# Equus caballus RCN2 Reticulocalbin 2

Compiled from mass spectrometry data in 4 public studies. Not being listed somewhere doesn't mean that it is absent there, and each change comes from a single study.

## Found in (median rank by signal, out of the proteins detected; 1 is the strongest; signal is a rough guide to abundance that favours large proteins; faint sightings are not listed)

* superficial digital flexor tendon | rank 820 of 4600 (1 study)
* myofibroblasts | rank 970 of 3200 (1 study)
* deep digital flexor tendon | rank 1200 of 3900 (1 study)
* common digital extensor tendon | rank 1300 of 3800 (1 study)
* endometrium | rank 1100 of 2000 (1 study)
* right atrium | rank 2400 of 4800 (1 study)
* right ventricle | rank 2400 of 4600 (1 study)
* left ventricle | rank 2400 of 4500 (1 study)
* left atrium | rank 2500 of 4500 (1 study)

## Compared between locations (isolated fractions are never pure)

* superficial digital flexor tendon vs common digital extensor tendon — Equus caballus — 1.5-fold higher (n=19)